Title: Homo sapiens SBNO1 – Protein strawberry notch homolog 1 [A3KN83] (entries 1 to 267 of 535)

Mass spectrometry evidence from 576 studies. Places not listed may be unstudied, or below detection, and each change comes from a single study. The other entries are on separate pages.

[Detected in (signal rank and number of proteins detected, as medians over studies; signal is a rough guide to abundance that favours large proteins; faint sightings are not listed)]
testis	#680 of 5700 (1 study)
HEK293 Flp-In cells	#890 of 8400 (1 study)
OCI-Ly1 cells	#920 of 7900 (1 study)
NALM-6 cells	#950 of 8100 (1 study)
cultured breast cell line	#890 of 6900 (1 study)
A549 cells (Homo sapiens with Simian adenovirus Y25 with Severe acute respiratory syndrome coronavirus 2)	#880 of 6400 (1 study)
MEL202 R625G-DEG cells	#1000 of 7900 (1 study)
LM2 cells	#1000 of 7400 (1 study)
MUTZ-3 cells	#770 of 4200 (1 study)
D283 Med cells	#1200 of 9600 (1 study)
MDA-MB-231-LM2 cells	#980 of 5600 (1 study)
Flp-In 293 cells	#1100 of 7700 (1 study)
TEX cells	#1100 of 6800 (1 study)
soleus muscle	#1100 of 5800 (1 study)
SK-BR-3 cells	#1100 of 5600 (1 study)
AML cells	#1100 of 5700 (3 studies, 550 to 2800)
KM12 cells	#1100 of 5500 (2 studies, 1100 to 1200)
fibroblasts (Homo sapiens with Human betaherpesvirus 5)	#1300 of 6900 (1 study)
KM12L4a cells	#1200 of 5600 (1 study)
RC-K8 cells	#1500 of 7800 (1 study)
giant cell tumor of bone cells	#1500 of 7000 (1 study)
NCI-H1568 cells	#1600 of 7200 (1 study)
melanoma	#1600 of 7400 (2 studies, 1100 to 2100)
A549-hACE2 cells (Homo sapiens with Severe acute respiratory syndrome coronavirus 2)	#1500 of 6700 (1 study)
A549-hACE2 cells	#1500 of 6700 (1 study)
AsPC-1 cells	#1600 of 6700 (1 study)
T2 cells	#1300 of 4700 (1 study)
KBM-7 cells	#1700 of 7500 (1 study)
SNU-C5 cells (Homo sapiens with Escherichia coli)	#1900 of 9100 (1 study)
SNU-C5 cells	#1800 of 8000 (1 study)
colon cancer cells	#1600 of 6100 (1 study)
neuroblastoma cells	#840 of 1600 (1 study)
HCCLM3 cells	#1600 of 5800 (1 study)
TIG-3 cells	#1700 of 6700 (1 study)
NB4 cells	#1700 of 6000 (1 study)
MOLT-4 cells	#1600 of 5600 (2 studies)
OPM-2 cells	#2000 of 8100 (1 study)
bone marrow mesenchymal stem cells	#1700 of 5500 (2 studies, 1300 to 2100)
A2780 cells	#1900 of 7300 (3 studies, 1700 to 2500)
urothelial tumoroids	#1400 of 3800 (1 study)
1321N1 cells	#2400 of 11000 (1 study)
PSN1 cells	#2200 of 8900 (1 study)
naive pluripotent stem cells	#1500 of 4300 (1 study)
K562 cells	#1800 of 6100 (21 studies, middle half 1400 to 3000)
U1 cells (Homo sapiens with Human immunodeficiency virus 1)	#1800 of 6400 (1 study)
osteosarcoma cells	#1900 of 7100 (1 study)
GSC456 glioblastoma stem cells	#1900 of 7000 (1 study)
JJN-3 cells	#2200 of 8400 (1 study)
COR-L24 cells	#2200 of 8500 (1 study)
Merkel cell carcinoma xenograft tumor (Homo sapiens with Mus musculus)	#2500 of 11000 (1 study)
lymphoma cell lines	#2300 of 9100 (1 study)
low-grade serous ovarian cancer cells	#1400 of 3400 (1 study)
stem cell-derived cerebral organoids	#1800 of 5600 (1 study)
hematopoietic stem cells	#1500 of 3500 (1 study)
MAST109 cells	#2300 of 8700 (1 study)
HAP1 cells	#2100 of 7100 (9 studies, middle half 1300 to 3300)
HaCaT cells (Homo sapiens with Human alphaherpesvirus 1)	#1900 of 5800 (1 study)
HLE-B3 cells	#1700 of 4600 (1 study)
Mast97 cells	#2300 of 8700 (1 study)
LNCaP AI cells	#2000 of 6700 (1 study)
cancer cell lines	#2100 of 6900 (2 studies, 1900 to 2200)
U937 cells	#1800 of 5400 (6 studies, 1600 to 2400)
K029A cells	#2000 of 6600 (1 study)
SIG-M5 cells	#1900 of 5800 (1 study)
NCI-H929 cells	#2300 of 8500 (1 study)
KCNR cells	#2400 of 8700 (1 study)
prostate cancer cells	#2500 of 9600 (1 study)
Panc 10.05 cells	#1900 of 5500 (1 study)
SUM159PT cells	#1900 of 5600 (5 studies, 1200 to 3400)
UT-7 cells	#2000 of 5900 (1 study)
MCF10A cells	#2200 of 7200 (5 studies, 1100 to 4100)
foreskin fibroblasts	#2500 of 9000 (1 study)
LP-1 cells	#2400 of 8100 (1 study)
mammary epithelial and breast cancer cell lines	#1700 of 4300 (1 study)
cultured cancer cells	#2400 of 8300 (1 study)
A673 cells	#2100 of 6300 (1 study)
A1847 cells	#1800 of 4400 (1 study)
MIA PaCa-2 cells	#2100 of 6100 (8 studies, middle half 1300 to 2900)
OE33 cells	#2000 of 5500 (1 study)
cervical squamous cell carcinoma cells	#2200 of 6300 (1 study)
HCT-15 cells	#2000 of 5400 (1 study)
NCI-H23 cells	#2000 of 5400 (2 studies, 1500 to 2600)
22Rv1 cells	#2100 of 5600 (6 studies, 1600 to 2800)
pancreatic cancer cells	#2300 of 7000 (2 studies, 920 to 3800)
A549 cells (Homo sapiens with Influenza B virus)	#2000 of 5300 (1 study)
HFFF2 cells (Homo sapiens with Human betaherpesvirus 5)	#2300 of 6800 (1 study)
iPS cells	#2400 of 7100 (2 studies, 2300 to 2400)
T24 cells	#2500 of 7700 (2 studies, 1300 to 3700)
A549 cells (Homo sapiens with Human adenovirus C serotype 5)	#2100 of 5600 (1 study)
HL-60 cells	#2100 of 5500 (4 studies, 550 to 2400)
NB1 cells	#2600 of 8300 (2 studies, 1900 to 3400)
PLB-985 cells	#2200 of 5900 (1 study)
embryonic stem cells	#2500 of 7200 (5 studies, 1800 to 4800)
trophectoderm-like cells	#2700 of 8600 (1 study)
OV81.2 cells	#2500 of 7200 (1 study)
LNCaP cells	#2300 of 6300 (5 studies, 1600 to 3500)
GP2d cells	#2300 of 6200 (1 study)
RS4;11 cells	#2200 of 5800 (1 study)
ML-2 cells	#2200 of 5800 (1 study)
HFFF-TERT fibroblasts (Homo sapiens with human cytomegalovirus)	#2200 of 5800 (1 study)
Ishikawa cells	#2400 of 6800 (1 study)
fibroblasts (Homo sapiens with Murine respirovirus)	#2500 of 7300 (1 study)
skeletal muscle fibers	#1700 of 3200 (1 study)
intestinal epithelial cell monolayers	#2200 of 5500 (1 study)
PeTa cells	#1800 of 3700 (1 study)
HT-1080 cells	#2700 of 8200 (3 studies, 2600 to 2800)
KM12SM cells	#2400 of 6700 (1 study)
MD55A3 cells	#2600 of 7700 (1 study)
SW1463 cells	#2800 of 8600 (1 study)
SET-2 cells	#2300 of 5900 (1 study)
glioma stem cells	#2500 of 7000 (3 studies, 2300 to 3900)
SEM cells	#2700 of 8100 (1 study)
fibroblasts	#2500 of 7000 (2 studies, 2500 to 2600)
KM12C cells	#2500 of 6800 (1 study)
NLF cells	#1800 of 3600 (1 study)
hESC-derived organoids	#2600 of 7200 (1 study)
endothelial colony forming cells	#2800 of 8300 (1 study)
OCI cells	#1600 of 2900 (1 study)
RKO cells	#2400 of 5900 (7 studies, 1900 to 2600)
ME-1 cells	#2300 of 5800 (1 study)
EOL-1 cells	#2400 of 5900 (1 study)
CD34+ hematopoietic stem/progenitor cells	#2600 of 7000 (1 study)
Jurkat cells	#2500 of 6500 (13 studies, middle half 1900 to 3000)
Ewing sarcoma cells	#2700 of 7300 (1 study)
OCI-AML5 cells	#2400 of 5900 (1 study)
DU145 cells	#2500 of 6200 (2 studies, 2100 to 2800)
MM6 cells	#2400 of 5900 (1 study)
HMC3 cells	#2900 of 8200 (1 study)
Flp-In T-REx 293 cells	#2900 of 8300 (1 study)
DLD-1 cells	#2600 of 6600 (5 studies, 2300 to 3800)
KYSE-270 cells	#2900 of 8300 (1 study)
KG-1 cells	#2500 of 6000 (1 study)
HPAC cells	#2500 of 6100 (1 study)
HEL92.1.7 cells	#2400 of 5800 (1 study)
VCaP cells	#2700 of 7100 (1 study)
urothelial tumor cells	#2000 of 3700 (1 study)
patient-derived tumoroids	#2600 of 6600 (1 study)
cardiac organoids	#2600 of 6600 (1 study)
MCF7 and T47D cells	#2800 of 7400 (1 study)
Hs 578T cells	#2400 of 5500 (1 study)
induced pluripotent stem cells	#2900 of 7800 (13 studies, middle half 2700 to 3300)
T cells	#2200 of 4400 (3 studies, 2100 to 2600)
WM239A cells	#2800 of 7200 (1 study)
KG-1a cells	#2500 of 6000 (1 study)
hTERT RPE-1 cells	#2900 of 7800 (2 studies, 2600 to 3100)
mesenchymal stem cells	#2700 of 6900 (2 studies, 1800 to 3700)
NCI-H660 cells	#3200 of 9500 (1 study)
SKOV3-IP1 cells	#2600 of 6300 (1 study)
MDA-MB-231 cells	#2500 of 5800 (18 studies, middle half 2100 to 3400)
lung microvascular endothelial cells	#2200 of 4600 (1 study)
T47D cells	#2500 of 5700 (4 studies, 800 to 2900)
Mono-Mac-6 cells	#2600 of 6000 (1 study)
SH-SY5Y cells	#3000 of 8000 (10 studies, middle half 2700 to 3900)
MV4-11 cells	#2600 of 6300 (6 studies, 1700 to 3000)
OCI-AML3 cells	#2200 of 4500 (2 studies, 1500 to 3000)
iPSC-derived neuronal cells	#2900 of 7600 (1 study)
LS1034 cells	#2900 of 7900 (1 study)
WaGa cells (Homo sapiens with Merkel cell polyomavirus)	#2200 of 4200 (1 study)
HEK293T cells	#2800 of 7000 (21 studies, middle half 2200 to 3100)
trophoblast stem cells	#2400 of 5200 (2 studies, 2100 to 2700)
THP-1 cells	#2600 of 5900 (12 studies, middle half 2000 to 3100)
osteoblasts	#2900 of 7100 (1 study)
Burkitt lymphoma tumor	#2400 of 4900 (1 study)
PL-21 cells	#2600 of 5700 (1 study)
dermal microvascular endothelial cells	#2800 of 6700 (2 studies, 2100 to 3500)
HD-MB03 cells	#2300 of 4300 (2 studies, 1400 to 3200)
Ewing sarcoma xenograft tumors (Homo sapiens with Mus musculus)	#2600 of 5600 (1 study)
ovarian clear cell carcinoma cells	#2700 of 6100 (1 study)
MOLM-13 cells	#2700 of 5800 (3 studies, 2300 to 2700)
BT-474 cells	#2700 of 6100 (3 studies, 1000 to 2900)
LM3 cells	#2500 of 5300 (1 study)
peripheral blood mononuclear cells	#2600 of 5500 (2 studies, 1900 to 3300)
SW620 cells	#2900 of 6800 (3 studies, 2700 to 3300)
hepatic progenitor cells	#2000 of 3400 (1 study)
A375 cells	#2700 of 6100 (11 studies, middle half 2500 to 3300)
A375R cells	#2600 of 5600 (1 study)
ChiPS4 cells	#2200 of 3900 (1 study)
H460 cells	#2800 of 6500 (1 study)
HT-29 cells	#3200 of 8300 (4 studies, 2500 to 3500)
fibroblasts (Homo sapiens with human cytomegalovirus)	#2900 of 6600 (1 study)
Ramos cells	#2900 of 6600 (3 studies, 2600 to 3100)
EA.hy926 cells	#3100 of 7900 (2 studies, 2300 to 4000)
SU.86.86 cells	#3100 of 7900 (1 study)
HCT116 cells	#2900 of 6700 (17 studies, middle half 2600 to 3300)
A549 cells (Homo sapiens with Influenza A virus)	#3000 of 7100 (4 studies, 2800 to 5200)
JeKo-1 cells	#2600 of 5500 (1 study)
MCF-7 cells	#2900 of 6700 (16 studies, middle half 1900 to 3200)
HEK293 cells	#3000 of 7100 (26 studies, middle half 2400 to 3800)
BT-549 cells	#3000 of 7200 (2 studies, 2600 to 3500)
HaCaT cells	#3300 of 8400 (3 studies, 1900 to 3500)
A549 cells	#2900 of 6500 (21 studies, middle half 2200 to 3400)
SK-MEL-28 cells	#3700 of 11000 (1 study)
Kasumi-1 cells	#2400 of 4500 (3 studies, 1300 to 2500)
colorectal cancer organoids	#2900 of 6300 (2 studies, 2100 to 3600)
induced regulatory T cells	#2100 of 3500 (1 study)
Huh7 cells (Homo sapiens with MERS coronavirus)	#3000 of 6900 (1 study)
U2OS cells	#3100 of 7000 (10 studies, middle half 2400 to 3300)
Caco-2 cells (Homo sapiens with Severe acute respiratory syndrome coronavirus 2)	#2600 of 4900 (3 studies, 2300 to 3400)
OCI-AML2 cells	#2700 of 5200 (2 studies, 2500 to 2900)
gastric cancer cell lines	#3200 of 7500 (1 study)
Caco-2 cells	#2800 of 5700 (4 studies, 1800 to 3400)
peripheral blood leukocytes	#2400 of 4100 (1 study)
MEG-01 cells	#3200 of 7300 (2 studies, 2800 to 3500)
colon organoids	#2700 of 5400 (2 studies, 1800 to 3700)
dentate gyrus	#2600 of 4900 (1 study)
HFFF-TERT fibroblasts (Homo sapiens with Human betaherpesvirus 5)	#3100 of 7000 (2 studies, 2700 to 3500)
SD-1 cells	#2800 of 5700 (1 study)
germinal vesicle oocytes	#2900 of 6000 (1 study)
enteroids	#3000 of 6300 (1 study)
1BR3-hTERT cells	#3300 of 7400 (1 study)
RPMI-8226 cells	#3000 of 6200 (2 studies, 2900 to 3100)
SK-MEL-2 cells	#3100 of 6600 (1 study)
2-cell embryo	#3000 of 6100 (1 study)
CD8+ CAR-T cells	#3100 of 6400 (1 study)
AGS cells	#2800 of 5300 (3 studies, 1800 to 2900)
OECM-1 cells	#3200 of 6700 (1 study)
MM.1S cells	#3300 of 7000 (3 studies, 2700 to 4500)
SaOS-2 cells	#3300 of 7000 (1 study)
SK-N-BE(2) cells (Homo sapiens with Human alphaherpesvirus 3)	#2900 of 5600 (1 study)
EBC-1 cells	#3300 of 7100 (1 study)
SW480 cells	#3400 of 7400 (6 studies, 1800 to 4900)
Calu-3 cells (Homo sapiens with Severe acute respiratory syndrome coronavirus 2)	#3400 of 7400 (3 studies, 2100 to 4300)
EGI-1 cells	#3000 of 5800 (1 study)
pluripotent stem cells	#3000 of 5600 (1 study)
GAMG cells	#3300 of 7000 (2 studies, 3200 to 3400)
A549-ACE2 cells (Homo sapiens with Severe acute respiratory syndrome coronavirus 2)	#3000 of 5700 (3 studies, 1600 to 4000)
NIH:OVCAR-3 cells	#2800 of 4900 (1 study)
iPSC-derived cardiomyocyte differentiation culture	#2700 of 4400 (1 study)
THP-1 macrophages (Homo sapiens with Vaccinia virus)	#3400 of 7200 (1 study)
SK-N-BE(2) cells	#3300 of 6600 (2 studies, 3100 to 3400)
NT2-D1 cells	#2800 of 4800 (1 study)
BE(2)-C cells	#3000 of 5400 (2 studies, 2400 to 3600)
LS180 cells	#4200 of 11000 (1 study)
H441 cells	#3600 of 7700 (2 studies, 3500 to 3700)
ES-2 cells	#2800 of 4800 (1 study)
SW480 and SW620 cells	#2500 of 3700 (1 study)
SCC13 cells	#2700 of 4400 (1 study)
umbilical vein endothelial cells	#3200 of 6200 (2 studies, 3000 to 3500)
glioblastoma cells	#3800 of 8700 (2 studies, 3000 to 4700)
A549-ACE2 cells	#3100 of 5700 (3 studies, 1400 to 3800)
blastocyst	#3200 of 5800 (1 study)
synovial membrane	#3500 of 7000 (1 study)
A549 cells (Homo sapiens with Severe acute respiratory syndrome coronavirus 2)	#3200 of 6000 (2 studies, 2900 to 3600)
HMy2.C1R cells	#3700 of 7700 (1 study)
mammary xenograft tumor (Homo sapiens with Mus musculus)	#3800 of 8100 (1 study)
MelJuSo cells	#3400 of 6700 (1 study)
colorectal tumor	#3800 of 8000 (2 studies, 3200 to 4400)
SK-MEL-147 cells	#3800 of 8000 (1 study)
naive T cells	#3100 of 5400 (1 study)
urothelial cells (Homo sapiens with BK polyomavirus)	#3700 of 7500 (1 study)
THP-1 macrophages	#3400 of 6300 (2 studies, 3100 to 3700)
cholangiocytes	#3700 of 7500 (1 study)
UM-UC-3 cells	#3100 of 5200 (1 study)
memory T cells	#3200 of 5500 (1 study)
MKL-1 cells (Homo sapiens with Merkel cell polyomavirus)	#2700 of 3900 (1 study)
T-REx-293 cells	#3600 of 7100 (2 studies, 2400 to 4800)
TT cells	#3900 of 8100 (1 study)
NCI-H2030 cells	#3400 of 6200 (1 study)
embryoid bodies	#3700 of 7200 (1 study)
LX-2 cells	#3700 of 7300 (2 studies, 3600 to 3800)
tumor pericytes	#3200 of 5600 (1 study)
renal proximal tubular epithelial cells	#3700 of 7500 (1 study)
HFFF2 cells	#3500 of 6700 (1 study)
medulloblastoma tumor	#3900 of 8300 (1 study)
urothelial cells	#3800 of 7500 (1 study)
HUVEC-CS cells	#3400 of 5900 (1 study)
HEL cells	#3200 of 5500 (1 study)